**Protein content of human A549 lung cancer cells under vehicle (DMSO) control [1-211 of 6546]**

A549 is a catalogue human lung adenocarcinoma cell line with alveolar epithelial features, used here as a model of the lung epithelium in studies of drug-induced pulmonary fibrosis. These cells were cultured with 0.1% DMSO as the vehicle control and profiled whole by label-free data-independent mass spectrometry.

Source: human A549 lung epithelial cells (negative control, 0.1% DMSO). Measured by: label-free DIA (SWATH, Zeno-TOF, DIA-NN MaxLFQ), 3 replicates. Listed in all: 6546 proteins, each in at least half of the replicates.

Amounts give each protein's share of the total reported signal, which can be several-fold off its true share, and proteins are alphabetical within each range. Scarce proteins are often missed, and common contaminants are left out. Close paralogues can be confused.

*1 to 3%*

| gene | protein |
| --- | --- |
| GAPDH | Glyceraldehyde-3-phosphate dehydrogenase |
| H2AX | Histone H2AX |
| H2BC12/H2BC12L/H2BC5/… | Histone H2B type 1-K |
| KRT18 | Keratin, type I cytoskeletal 18 |

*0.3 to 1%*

| symbol | name |
| --- | --- |
| ACTG1 | Actin, cytoplasmic 2 |
| AKR1B1 | Aldo-keto reductase family 1 member B1 |
| AKR1B10 | Aldo-keto reductase family 1 member B10 |
| AKR1C3 | Aldo-keto reductase family 1 member C3 |
| ALDH1A1 | Aldehyde dehydrogenase 1A1 |
| ALDOA | Fructose-bisphosphate aldolase A |
| ANXA1 | Annexin A1 |
| ANXA2 | Annexin A2 |
| EEF1A1/EEF1A1P5 | Elongation factor 1-alpha 1 |
| ENO1 | Alpha-enolase |
| G6PD | Glucose-6-phosphate 1-dehydrogenase |
| H3-7 | Histone H3-7 |
| H4C1 | Histone H4 |
| HSP90AB1 | Heat shock protein HSP 90-beta |
| HSPA8 | Heat shock cognate 71 kDa protein |
| KRT8 | Keratin, type II cytoskeletal 8 |
| LDHA | L-lactate dehydrogenase A chain |
| LDHB | L-lactate dehydrogenase B chain |
| NME2 | Nucleoside diphosphate kinase B |
| NQO1 | NAD(P)H dehydrogenase [quinone] 1 |
| PFN1 | Profilin-1 |
| PGD | 6-phosphogluconate dehydrogenase, decarboxylating |
| PGK1 | Phosphoglycerate kinase 1 |
| PKM | Pyruvate kinase PKM |
| PPIA | Peptidyl-prolyl cis-trans isomerase A |
| PRDX1 | Peroxiredoxin-1 |
| RAN | GTP-binding nuclear protein Ran |
| SLC25A5 | ADP/ATP translocase 2 |
| TKT | Transketolase |
| TPI1 | Triosephosphate isomerase |
| TUBA1C | Tubulin alpha-1C chain |
| TUBA4A | Tubulin alpha-4A chain |
| TUBB4B | Tubulin beta-4B chain |
| YWHAE | 14-3-3 protein epsilon |
| YWHAZ | 14-3-3 protein zeta/delta |

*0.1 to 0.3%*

| gene | protein |
| --- | --- |
| ACLY | ATP-citrate synthase |
| ACTN4 | Alpha-actinin-4 |
| AHCY | Adenosylhomocysteinase |
| AHNAK | Neuroblast differentiation-associated protein AHNAK |
| AKR1A1 | Aldo-keto reductase family 1 member A1 |
| AKR1C2 | Aldo-keto reductase family 1 member C2 |
| ANXA4 | Annexin A4 |
| ANXA5 | Annexin A5 |
| ATP5F1A | ATP synthase F(1) complex subunit alpha, mitochondrial |
| ATP5F1B | ATP synthase F(1) complex subunit beta, mitochondrial |
| BYSL | Bystin |
| C1QBP | Complement component 1 Q subcomponent-binding protein, mitochondrial |
| CALR | Calreticulin |
| CANX | Calnexin |
| CCT2 | T-complex protein 1 subunit beta |
| CCT8 | T-complex protein 1 subunit theta |
| CFL1 | Cofilin-1 |
| CLIC1 | Chloride intracellular channel protein 1 |
| CLTC | Clathrin heavy chain 1 |
| CTSD | Cathepsin D |
| DDX39B | Spliceosome RNA helicase DDX39B |
| DSTN | Destrin |
| EEF1G | Elongation factor 1-gamma |
| EEF2 | Elongation factor 2 |
| EIF4A1 | Eukaryotic initiation factor 4A-I |
| EIF5A | Eukaryotic translation initiation factor 5A-1 |
| EZR | Ezrin |
| FLNA | Filamin-A |
| FUS | RNA-binding protein FUS |
| GPI | Glucose-6-phosphate isomerase |
| GSR | Glutathione reductase, mitochondrial |
| GSTP1 | Glutathione S-transferase P |
| H1-4 | Histone H1.4 |
| H2AZ1/H2AZ2 | Histone H2A.Z |
| HNRNPA1 | Heterogeneous nuclear ribonucleoprotein A1 |
| HNRNPA2B1 | Heterogeneous nuclear ribonucleoproteins A2/B1 |
| HNRNPC | Heterogeneous nuclear ribonucleoproteins C1/C2 |
| HNRNPH1 | Heterogeneous nuclear ribonucleoprotein H |
| HNRNPK | Heterogeneous nuclear ribonucleoprotein K |
| HNRNPU | Heterogeneous nuclear ribonucleoprotein U |
| HSP90AA1 | Heat shock protein HSP 90-alpha |
| HSP90AB4P | Putative heat shock protein HSP 90-beta 4 |
| HSP90B1 | Endoplasmin |
| HSPA1A/HSPA1B | Heat shock 70 kDa protein 1A |
| HSPA5 | Endoplasmic reticulum chaperone BiP |
| HSPA9 | Stress-70 protein, mitochondrial |
| HSPB1 | Heat shock protein beta-1 |
| HSPD1 | 60 kDa heat shock protein, mitochondrial |
| HSPE1 | 10 kDa heat shock protein, mitochondrial |
| IDH1 | Isocitrate dehydrogenase [NADP] cytoplasmic |
| KRT7 | Keratin, type II cytoskeletal 7 |
| KYNU | Kynureninase |
| LGALS1 | Galectin-1 |
| LMNA | Prelamin-A/C |
| MDH1 | Malate dehydrogenase, cytoplasmic |
| MDH2 | Malate dehydrogenase, mitochondrial |
| MGST1 | Microsomal glutathione S-transferase 1 |
| MIF | Macrophage migration inhibitory factor |
| MT-CO2 | Cytochrome c oxidase subunit 2 |
| MYH9 | Myosin-9 |
| NCL | Nucleolin |
| NPM1 | Nucleophosmin |
| P4HB | Protein disulfide-isomerase |
| PA2G4 | Proliferation-associated protein 2G4 |
| PARK7 | Parkinson disease protein 7 |
| PARP1 | Poly [ADP-ribose] polymerase 1 |
| PCBP1 | Poly(rC)-binding protein 1 |
| PCBP2 | Poly(rC)-binding protein 2 |
| PCNA | Proliferating cell nuclear antigen |
| PGAM1 | Phosphoglycerate mutase 1 |
| PHB1 | Prohibitin 1 |
| PPIB | Peptidyl-prolyl cis-trans isomerase B |
| PRDX3 | Thioredoxin-dependent peroxide reductase, mitochondrial |
| PRDX5 | Peroxiredoxin-5, mitochondrial |
| PRDX6 | Peroxiredoxin-6 |
| PTGR1 | Prostaglandin reductase 1 |
| RAB10 | Ras-related protein Rab-10 |
| RAB11B | Ras-related protein Rab-11B |
| RACK1 | Small ribosomal subunit protein RACK1 |
| RPL10A | Large ribosomal subunit protein uL1 |
| RPL14 | Large ribosomal subunit protein eL14 |
| RPL15 | Large ribosomal subunit protein eL15 |
| RPL22 | Large ribosomal subunit protein eL22 |
| RPL23 | Large ribosomal subunit protein uL14 |
| RPL27A | Large ribosomal subunit protein uL15 |
| RPL28 | Large ribosomal subunit protein eL28 |
| RPL4 | Large ribosomal subunit protein uL4 |
| RPL6 | Large ribosomal subunit protein eL6 |
| RPL7 | Large ribosomal subunit protein uL30 |
| RPL7A | Large ribosomal subunit protein eL8 |
| RPL9 | Large ribosomal subunit protein uL6 |
| RPLP0 | Large ribosomal subunit protein uL10 |
| RPS13 | Small ribosomal subunit protein uS15 |
| RPS14 | Small ribosomal subunit protein uS11 |
| RPS15A | Small ribosomal subunit protein uS8 |
| RPS16 | Small ribosomal subunit protein uS9 |
| RPS18 | Small ribosomal subunit protein uS13 |
| RPS2 | Small ribosomal subunit protein uS5 |
| RPS27A | Ubiquitin-ribosomal protein eS31 fusion protein |
| RPS3 | Small ribosomal subunit protein uS3 |
| RPS3A | Small ribosomal subunit protein eS1 |
| RPS4X | Small ribosomal subunit protein eS4, X isoform |
| RPS5 | Small ribosomal subunit protein uS7 |
| RPS7 | Small ribosomal subunit protein eS7 |
| RPS8 | Small ribosomal subunit protein eS8 |
| RPS9 | Small ribosomal subunit protein uS4 |
| RPSA | Small ribosomal subunit protein uS2 |
| S100A6 | Protein S100-A6 |
| SFPQ | Splicing factor, proline- and glutamine-rich |
| SLC3A2 | Amino acid transporter heavy chain SLC3A2 |
| SLC7A5 | Large neutral amino acids transporter small subunit 1 |
| SMARCE1 | SWI/SNF-related matrix-associated actin-dependent regulator of chromatin subfamily E member 1 |
| TALDO1 | Transaldolase |
| TGM2 | Protein-glutamine gamma-glutamyltransferase 2 |
| TUBB | Tubulin beta chain |
| TXN | Thioredoxin |
| UCHL1 | Ubiquitin carboxyl-terminal hydrolase isozyme L1 |
| UGDH | UDP-glucose 6-dehydrogenase |
| VCP | Transitional endoplasmic reticulum ATPase |
| VDAC1 | Non-selective voltage-gated ion channel VDAC1 |
| VDAC2 | Non-selective voltage-gated ion channel VDAC2 |
| VIM | Vimentin |
| XPNPEP3 | Xaa-Pro aminopeptidase 3 |
| XRCC5 | X-ray repair cross-complementing protein 5 |

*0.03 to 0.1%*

| gene name | protein |
| --- | --- |
| ALDH2 | Aldehyde dehydrogenase, mitochondrial |
| ARF5 | ADP-ribosylation factor 5 |
| BLVRB | Flavin reductase (NADPH) |
| CAP1 | Adenylyl cyclase-associated protein 1 |
| CBR1 | Carbonyl reductase [NADPH] 1 |
| CCT3 | T-complex protein 1 subunit gamma |
| CCT6A | T-complex protein 1 subunit zeta |
| CD44 | CD44 antigen |
| CS | Citrate synthase, mitochondrial |
| DPYSL2 | Dihydropyrimidinase-related protein 2 |
| EEF1D | Elongation factor 1-delta |
| EPHX1 | Epoxide hydrolase 1 |
| FABP5 | Fatty acid-binding protein 5 |
| FASN | Fatty acid synthase |
| GDI2 | Rab GDP dissociation inhibitor beta |
| GOT2 | Aspartate aminotransferase, mitochondrial |
| GSTO1 | Glutathione S-transferase omega-1 |
| HADHB | Trifunctional enzyme subunit beta, mitochondrial |
| HNRNPD | Heterogeneous nuclear ribonucleoprotein D0 |
| HNRNPDL | Heterogeneous nuclear ribonucleoprotein D-like |
| HNRNPR | Heterogeneous nuclear ribonucleoprotein R |
| LRRC59 | Leucine-rich repeat-containing protein 59 |
| NONO | Non-POU domain-containing octamer-binding protein |
| PDIA3 | Protein disulfide-isomerase A3 |
| PDIA4 | Protein disulfide-isomerase A4 |
| PDIA6 | Protein disulfide-isomerase A6 |
| PLEC | Plectin |
| POLD1 | DNA polymerase delta catalytic subunit |
| PSMA1 | Proteasome subunit alpha type-1 |
| PSMD9 | 26S proteasome non-ATPase regulatory subunit 9 |
| RPL11 | Large ribosomal subunit protein uL5 |
| RPL12 | Large ribosomal subunit protein uL11 |
| RPL13A | Large ribosomal subunit protein uL13 |
| RPL18 | Large ribosomal subunit protein eL18 |
| RPL3 | Large ribosomal subunit protein uL3 |
| RPL35A | Large ribosomal subunit protein eL33 |
| RPL8 | Large ribosomal subunit protein uL2 |
| RTN4 | Reticulon-4 |
| SET | Protein SET |
| SLC25A3 | Solute carrier family 25 member 3 |
| SRSF6 | Serine/arginine-rich splicing factor 6 |
| TRAP1 | Heat shock protein 75 kDa, mitochondrial |
| TUBB3 | Tubulin beta-3 chain |
| TXNRD1 | Thioredoxin reductase 1, cytoplasmic |
| UBA1 | Ubiquitin-like modifier-activating enzyme 1 |
| YWHAB | 14-3-3 protein beta/alpha |
| YWHAG | 14-3-3 protein gamma |
| YWHAQ | 14-3-3 protein theta |

Alongside glycolytic enzymes, histones, actin and the epithelial keratins 8, 18 and 7, the most abundant proteins include AKR1C3, AKR1B10, AKR1C2, NQO1, G6PD, PGD, TKT and GSTP1. These are targets of the NRF2 antioxidant pathway, which is known to be strongly active in A549 cells.